## Spase25 – Signal peptidase complex subunit 2, Drosophila melanogaster [Q9VYY2]

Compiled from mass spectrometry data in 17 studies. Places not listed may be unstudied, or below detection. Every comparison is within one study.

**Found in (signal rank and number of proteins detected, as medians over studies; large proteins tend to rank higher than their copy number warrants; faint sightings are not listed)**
male accessory gland [no. 100 of 1500 (1 study)]
whole body [no. 480 of 4900 (2 studies, 190 to 780)]
prepupa [no. 940 of 6900 (1 study)]
larva [no. 930 of 5100 (2 studies, 530 to 1300)]
flight muscle [no. 730 of 2200 (1 study)]
midgut [no. 830 of 2400 (1 study)]
head [no. 1300 of 5100 (2 studies, 1100 to 1500)]
testis [no. 1500 of 5700 (1 study)]
embryo [no. 900 of 1600 (1 study)]
female reproductive tract [no. 1100 of 1700 (1 study)]

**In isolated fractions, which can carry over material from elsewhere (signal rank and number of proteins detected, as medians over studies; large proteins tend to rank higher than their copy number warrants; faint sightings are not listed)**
L2-4 cells, final pellet [no. 220 of 3300 (1 study)]
L2-4 cells, soluble nuclear extract [no. 260 of 3800 (1 study)]
S2 cells, lipid droplets [no. 320 of 4100 (1 study)]
L2-4 cells, membranes [no. 380 of 3900 (1 study)]
L2-4 cells, chromatin [no. 520 of 3400 (1 study)]
Kc167 cells, nucleus [no. 670 of 3600 (1 study)]
embryo, nucleus [no. 1100 of 3600 (1 study)]

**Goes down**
P. entomophila infection (6 h) vs uninfected [dissected guts of adult male Drosophila melanogaster]: 1.6× (n=5)
P. entomophila infection (16 h) vs uninfected [dissected guts of adult male Drosophila melanogaster]: 1.8× (n=5)
P. entomophila infection (16 h) vs uninfected [dissected guts of adult female Drosophila melanogaster]: 2.1× (n=5)

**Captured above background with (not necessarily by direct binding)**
active TurboID-Rab2 Q65L vs inactive TurboID-Rab2 S20N [streptavidin pull-downs of biotinylated proteins from flies with pan-neuronal expression of TurboID-Rab2]: 2.4× (n=4)
formaldehyde crosslinked vs non-crosslinked [oligo-dT polyA+ RNA pull-downs from Drosophila S2 cells]: quantified only in FA (n=3)